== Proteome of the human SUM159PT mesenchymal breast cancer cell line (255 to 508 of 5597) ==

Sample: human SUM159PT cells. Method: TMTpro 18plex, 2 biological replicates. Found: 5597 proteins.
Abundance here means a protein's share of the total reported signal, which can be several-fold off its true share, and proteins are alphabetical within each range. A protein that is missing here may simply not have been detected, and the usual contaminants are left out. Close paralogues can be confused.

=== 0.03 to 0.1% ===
ABCC3 (ATP-binding cassette sub-family C member 3) [O15438]; ACADVL (Very long-chain specific acyl-CoA dehydrogenase, mitochondrial) [P49748]; ACIN1 (Apoptotic chromatin condensation inducer in the nucleus) [Q9UKV3]; ACO1 (Cytoplasmic aconitate hydratase) [P21399]; ACO2 (Aconitate hydratase, mitochondrial) [Q99798]; ACSL3 (Fatty acid CoA ligase Acsl3) [O95573]; ADAR (Double-stranded RNA-specific adenosine deaminase) [P55265]; ADH5 (Alcohol dehydrogenase class-3) [P11766]; AGL (Glycogen debranching enzyme) [P35573]; AHCY (Adenosylhomocysteinase) [P23526]; ALDH7A1 (Alpha-aminoadipic semialdehyde dehydrogenase) [P49419]; AP1B1 (AP-1 complex subunit beta-1) [Q10567].
AP1G1 (AP-1 complex subunit gamma-1) [O43747]; AP2A2 (AP-2 complex subunit alpha-2) [O94973]; AP2B1 (AP-2 complex subunit beta) [P63010]; AP2M1 (AP-2 complex subunit mu) [Q96CW1]; AP3D1 (AP-3 complex subunit delta-1) [O14617]; API5 (Apoptosis inhibitor 5) [Q9BZZ5]; AQR (RNA helicase aquarius) [O60306]; ARHGAP18 (Rho GTPase-activating protein 18) [Q8N392]; ARPC2 (Actin-related protein 2/3 complex subunit 2) [O15144]; ASCC3 (Activating signal cointegrator 1 complex subunit 3) [Q8N3C0]; ASPH (Aspartyl/asparaginyl beta-hydroxylase) [Q12797]; ATIC (Bifunctional purine biosynthesis protein ATIC) [P31939].
ATP2A2 (Sarcoplasmic/endoplasmic reticulum calcium ATPase 2) [P16615]; BAZ1B (Tyrosine-protein kinase BAZ1B) [Q9UIG0]; BIRC6 (Dual E2 ubiquitin-conjugating enzyme/E3 ubiquitin-protein ligase BIRC6) [Q9NR09]; BZW1 (eIF5-mimic protein 2) [Q7L1Q6]; BZW2 (eIF5-mimic protein 1) [Q9Y6E2]; CALU (Calumenin) [O43852]; CANX (Calnexin) [P27824]; CAP1 (Adenylyl cyclase-associated protein 1) [Q01518]; CAPN1 (Calpain-1 catalytic subunit) [P07384]; CAPN2 (Calpain-2 catalytic subunit) [P17655]; CDC42 (Cell division control protein 42 homolog) [P60953]; CLIC4 (Chloride intracellular channel protein 4) [Q9Y696].
COL12A1 (Collagen alpha-1(XII) chain) [Q99715]; COPG1 (Coatomer subunit gamma-1) [Q9Y678]; CS (Citrate synthase, mitochondrial) [O75390]; CUL1 (Cullin-1) [Q13616]; DCTN1 (Dynactin subunit 1) [Q14203]; DCTN2 (Dynactin subunit 2) [Q13561]; DDX17 (Probable ATP-dependent RNA helicase DDX17) [Q92841]; DDX21 (Nucleolar RNA helicase 2) [Q9NR30]; DDX23 (Probable ATP-dependent RNA helicase DDX23) [Q9BUQ8]; DDX46 (Probable ATP-dependent RNA helicase DDX46) [Q7L014]; DHX15 (ATP-dependent RNA helicase DHX15) [O43143]; DHX29 (ATP-dependent RNA helicase DHX29) [Q7Z478].
DHX30 (ATP-dependent RNA helicase DHX30) [Q7L2E3]; DIAPH1 (Protein diaphanous homolog 1) [O60610]; DNAJC13 (DnaJ homolog subfamily C member 13) [O75165]; DNM1L (Dynamin-1-like protein) [O00429]; DNM2 (Dynamin-2) [P50570]; DNMT1 (DNA (cytosine-5)-methyltransferase 1) [P26358]; DSP (Desmoplakin) [P15924]; EDC4 (Enhancer of mRNA-decapping protein 4) [Q6P2E9]; EEF1D (Elongation factor 1-delta) [P29692]; EHD2 (EH domain-containing protein 2) [Q9NZN4]; EIF2A (Eukaryotic translation initiation factor 2A) [Q9BY44]; EIF3CL (Eukaryotic translation initiation factor 3 subunit C-like protein) [B5ME19].
EIF3E (Eukaryotic translation initiation factor 3 subunit E) [P60228]; EIF3M (Eukaryotic translation initiation factor 3 subunit M) [Q7L2H7]; EIF5 (Eukaryotic translation initiation factor 5) [P55010]; EPHX1 (Epoxide hydrolase 1) [P07099]; EPPK1 (Epiplakin) [P58107]; ESD (S-formylglutathione hydrolase) [P10768]; ESYT1 (Extended synaptotagmin-1) [Q9BSJ8]; ESYT2 (Extended synaptotagmin-2) [A0FGR8]; ETFB (Electron transfer flavoprotein subunit beta) [P38117]; EZR (Ezrin) [P15311]; FARSB (Phenylalanine--tRNA ligase beta subunit) [Q9NSD9]; FKBP4 (Peptidyl-prolyl cis-trans isomerase FKBP4) [Q02790].
FLII (Protein flightless-1 homolog) [Q13045]; GALNT2 (Polypeptide N-acetylgalactosaminyltransferase 2) [Q10471]; GBE1 (1,4-alpha-glucan-branching enzyme) [Q04446]; GMPS (GMP synthase [glutamine-hydrolyzing]) [P49915]; GOLGA3 (Golgin subfamily A member 3) [Q08378]; GOT2 (Aspartate aminotransferase, mitochondrial) [P00505]; GTPBP4 (GTP-binding protein 4) [Q9BZE4]; H1-10 (Histone H1.10) [Q92522]; HADHB (Trifunctional enzyme subunit beta, mitochondrial) [P55084]; HCFC1 (Host cell factor 1) [P51610]; HEXB (Beta-hexosaminidase subunit beta) [P07686]; HNRNPA2B1 (Heterogeneous nuclear ribonucleoproteins A2/B1) [P22626].
HNRNPDL (Heterogeneous nuclear ribonucleoprotein D-like) [O14979]; HNRNPL (Heterogeneous nuclear ribonucleoprotein L) [P14866]; HNRNPR (Heterogeneous nuclear ribonucleoprotein R) [O43390]; HNRNPUL2 (Heterogeneous nuclear ribonucleoprotein U-like protein 2) [Q1KMD3]; HP1BP3 (Heterochromatin protein 1-binding protein 3) [Q5SSJ5]; HPCAL1 (Hippocalcin-like protein 1) [P37235]; IARS1 (Isoleucine--tRNA ligase, cytoplasmic) [P41252]; IARS2 (Isoleucine--tRNA ligase, mitochondrial) [Q9NSE4]; ILF2 (Interleukin enhancer-binding factor 2) [Q12905]; INTS1 (Integrator complex subunit 1) [Q8N201]; ITGA3 (Integrin alpha-3) [P26006]; ITGAV (Integrin alpha-V) [P06756].
ITGB1 (Integrin beta-1) [P05556]; ITPR3 (Inositol 1,4,5-trisphosphate-gated calcium channel ITPR3) [Q14573]; JUP (Junction plakoglobin) [P14923]; KARS1 (Lysine--tRNA ligase) [Q15046]; KHSRP (Far upstream element-binding protein 2) [Q92945]; KIF5B (Kinesin-1 heavy chain) [P33176]; KRT19 (Keratin, type I cytoskeletal 19) [P08727]; LAMB1 (Laminin subunit beta-1) [P07942]; LARS1 (Leucine--tRNA ligase, cytoplasmic) [Q9P2J5]; LCP1 (Plastin-2) [P13796]; LMNB1 (Lamin-B1) [P20700]; LONP1 (Lon protease homolog, mitochondrial) [P36776].
LTA4H (Leukotriene A-4 hydrolase) [P09960]; MATR3 (Matrin-3) [P43243]; MCM3 (DNA replication licensing factor MCM3) [P25205]; MCM4 (DNA replication licensing factor MCM4) [P33991]; MCM6 (DNA replication licensing factor MCM6) [Q14566]; MCM7 (DNA replication licensing factor MCM7) [P33993]; MCMBP (Mini-chromosome maintenance complex-binding protein) [Q9BTE3]; MDN1 (Midasin) [Q9NU22]; ME1 (NADP-dependent malic enzyme) [P48163]; MKI67 (Proliferation marker protein Ki-67) [P46013]; MTREX (Exosome RNA helicase MTR4) [P42285]; MYH10 (Myosin-10) [P35580].
MYL6 (Myosin light polypeptide 6) [P60660]; MYO18A (Unconventional myosin-XVIIIa) [Q92614]; MYO6 (Unconventional myosin-VI) [Q9UM54]; NAA15 (N-alpha-acetyltransferase 15, NatA auxiliary subunit) [Q9BXJ9]; NAMPT (Nicotinamide phosphoribosyltransferase) [P43490]; NASP (Nuclear autoantigenic sperm protein) [P49321]; NCAPD2 (Condensin complex subunit 1) [Q15021]; NCAPG (Condensin complex subunit 3) [Q9BPX3]; NCKAP1 (Nck-associated protein 1) [Q9Y2A7]; NME1 (Nucleoside diphosphate kinase A) [P15531]; NOMO2 (BOS complex subunit NOMO2) [Q5JPE7]; NONO (Non-POU domain-containing octamer-binding protein) [Q15233].
NQO1 (NAD(P)H dehydrogenase [quinone] 1) [P15559]; NRDC (Nardilysin) [O43847]; NUP155 (Nuclear pore complex protein Nup155) [O75694]; NUP160 (Nuclear pore complex protein Nup160) [Q12769]; NUP93 (Nuclear pore complex protein Nup93) [Q8N1F7]; NUP98 (Nuclear pore complex protein Nup98-Nup96) [P52948]; OGDH (2-oxoglutarate dehydrogenase complex component E1) [Q02218]; OLA1 (Obg-like ATPase 1) [Q9NTK5]; OPA1 (Dynamin-like GTPase OPA1, mitochondrial) [O60313]; OXCT1 (Succinyl-CoA:3-ketoacid coenzyme A transferase 1, mitochondrial) [P55809]; P4HA1 (Prolyl 4-hydroxylase subunit alpha-1) [P13674]; PA2G4 (Proliferation-associated protein 2G4) [Q9UQ80].
PABPC1 (Polyadenylate-binding protein 1) [P11940]; PARK7 (Parkinson disease protein 7) [Q99497]; PC (Pyruvate carboxylase, mitochondrial) [P11498]; PCBP1 (Poly(rC)-binding protein 1) [Q15365]; PCBP2 (Poly(rC)-binding protein 2) [Q15366]; PCNA (Proliferating cell nuclear antigen) [P12004]; PDCD6IP (Programmed cell death 6-interacting protein) [Q8WUM4]; PDIA6 (Protein disulfide-isomerase A6) [Q15084]; PDLIM4 (PDZ and LIM domain protein 4) [P50479]; PDS5A (Sister chromatid cohesion protein PDS5 homolog A) [Q29RF7]; PDS5B (Sister chromatid cohesion protein PDS5 homolog B) [Q9NTI5]; PFKM (ATP-dependent 6-phosphofructokinase, muscle type) [P08237].
PICALM (Phosphatidylinositol-binding clathrin assembly protein) [Q13492]; PITRM1 (Presequence protease, mitochondrial) [Q5JRX3]; PLOD1 (Procollagen-lysine,2-oxoglutarate 5-dioxygenase 1) [Q02809]; PLOD2 (Procollagen-lysine,2-oxoglutarate 5-dioxygenase 2) [O00469]; PLS3 (Plastin-3) [P13797]; PNPT1 (Polyribonucleotide nucleotidyltransferase 1, mitochondrial) [Q8TCS8]; POLR2A (DNA-directed RNA polymerase II subunit RPB1) [P24928]; POLR2B (DNA-directed RNA polymerase II subunit RPB2) [P30876]; PPA1 (Inorganic pyrophosphatase) [Q15181]; PPID (Peptidyl-prolyl cis-trans isomerase D) [Q08752]; PRDX6 (Peroxiredoxin-6) [P30041]; PRKCSH (Glucosidase 2 subunit beta) [P14314].
PRMT1 (Protein arginine N-methyltransferase 1) [Q99873]; PRPF6 (Pre-mRNA-processing factor 6) [O94906]; PSMA6 (Proteasome subunit alpha type-6) [P60900]; PSMC2 (26S proteasome regulatory subunit 7) [P35998]; PSMD11 (26S proteasome non-ATPase regulatory subunit 11) [O00231]; PSMD13 (26S proteasome non-ATPase regulatory subunit 13) [Q9UNM6]; PSMD3 (26S proteasome non-ATPase regulatory subunit 3) [O43242]; PSME1 (Proteasome activator complex subunit 1) [Q06323]; PSME3 (Proteasome activator complex subunit 3) [P61289]; PTBP1 (Polypyrimidine tract-binding protein 1) [P26599]; PYGB (Glycogen phosphorylase, brain form) [P11216]; QARS1 (Glutamine--tRNA ligase) [P47897].
RAB3GAP2 (Rab3 GTPase-activating protein non-catalytic subunit) [Q9H2M9]; RAN (GTP-binding nuclear protein Ran) [P62826]; RANGAP1 (Ran GTPase-activating protein 1) [P46060]; RBM28 (RNA-binding protein 28) [Q9NW13]; RCN1 (Reticulocalbin-1) [Q15293]; RNH1 (Ribonuclease inhibitor) [P13489]; RPA1 (Replication protein A 70 kDa DNA-binding subunit) [P27694]; RPL10 (Large ribosomal subunit protein uL16) [P27635]; RPL12 (Large ribosomal subunit protein uL11) [P30050]; RPL24 (Large ribosomal subunit protein eL24) [P83731]; RPL28 (Large ribosomal subunit protein eL28) [P46779]; RPL3 (Large ribosomal subunit protein uL3) [P39023].
RPL38 (Large ribosomal subunit protein eL38) [P63173]; RPL6 (Large ribosomal subunit protein eL6) [Q02878]; RPL8 (Large ribosomal subunit protein uL2) [P62917]; RPL9 (Large ribosomal subunit protein uL6) [P32969]; RPLP1 (Large ribosomal subunit protein P1) [P05386]; RPLP2 (Large ribosomal subunit protein P2) [P05387]; RPN2 (Dolichyl-diphosphooligosaccharide--protein glycosyltransferase subunit 2) [P04844]; RPS11 (Small ribosomal subunit protein uS17) [P62280]; RPS12 (Small ribosomal subunit protein eS12) [P25398]; RPS13 (Small ribosomal subunit protein uS15) [P62277]; RPS19 (Small ribosomal subunit protein eS19) [P39019]; RSL1D1 (Ribosomal L1 domain-containing protein 1) [O76021].
RUVBL1 (RuvB-like 1) [Q9Y265]; RUVBL2 (RuvB-like 2) [Q9Y230]; S100A11 (Protein S100-A11) [P31949]; SCFD1 (Sec1 family domain-containing protein 1) [Q8WVM8]; SCP2 (Sterol carrier protein 2) [P22307]; SEC24D (Protein transport protein Sec24D) [O94855]; SF3A3 (Splicing factor 3A subunit 3) [Q12874]; SF3B2 (Splicing factor 3B subunit 2) [Q13435]; SFPQ (Splicing factor, proline- and glutamine-rich) [P23246]; SHMT2 (Serine hydroxymethyltransferase, mitochondrial) [P34897]; SLC25A5 (ADP/ATP translocase 2) [P05141]; SLC3A2 (Amino acid transporter heavy chain SLC3A2) [P08195].
SMARCA5 (SWI/SNF-related matrix-associated actin-dependent regulator of chromatin subfamily A member 5) [O60264]; SMC2 (Structural maintenance of chromosomes protein 2) [O95347]; SMC3 (Structural maintenance of chromosomes protein 3) [Q9UQE7]; SMC4 (Structural maintenance of chromosomes protein 4) [Q9NTJ3]; SMCHD1 (Structural maintenance of chromosomes flexible hinge domain-containing protein 1) [A6NHR9]; SOD2 (Superoxide dismutase [Mn], mitochondrial) [P04179]; SRP54 (Signal recognition particle subunit SRP54) [P61011]; SRRT (Serrate RNA effector molecule homolog) [Q9BXP5]; SSB (Lupus La protein) [P05455]; SSRP1 (FACT complex subunit SSRP1) [Q08945]; ST13 (Hsc70-interacting protein) [P50502]; STAT1 (Signal transducer and activator of transcription 1-alpha/beta) [P42224].
SYMPK (Symplekin) [Q92797]; TCOF1 (Treacle protein) [Q13428]; THOC2 (THO complex subunit 2) [Q8NI27]; TNKS1BP1 (182 kDa tankyrase-1-binding protein) [Q9C0C2]; TOP1 (DNA topoisomerase 1) [P11387]; TPP2 (Tripeptidyl-peptidase 2) [P29144]; TRIM28 (Transcription intermediary factor 1-beta) [Q13263]; TRIP11 (Thyroid receptor-interacting protein 11) [Q15643]; TUBA4A (Tubulin alpha-4A chain) [P68366]; TXNDC5 (Thioredoxin domain-containing protein 5) [Q8NBS9]; U2AF2 (Splicing factor U2AF 65 kDa subunit) [P26368]; U2SURP (U2 snRNP-associated SURP motif-containing protein) [O15042].
UBA2 (SUMO-activating enzyme subunit 2) [Q9UBT2]; UPF1 (Regulator of nonsense transcripts 1) [Q92900]; USO1 (General vesicular transport factor p115) [O60763]; USP7 (Ubiquitin carboxyl-terminal hydrolase 7) [Q93009]; UTP20 (Small subunit processome component 20 homolog) [O75691]; VDAC2 (Non-selective voltage-gated ion channel VDAC2) [P45880]; VDAC3 (Non-selective voltage-gated ion channel VDAC3) [Q9Y277]; WDR3 (WD repeat-containing protein 3) [Q9UNX4]; XPO5 (Exportin-5) [Q9HAV4]; XPOT (Exportin-T) [O43592]; XRN2 (5'-3' exoribonuclease 2) [Q9H0D6]; YWHAE (14-3-3 protein epsilon) [P62258].
YWHAQ (14-3-3 protein theta) [P27348]; ZNF638 (Zinc finger protein 638) [Q14966].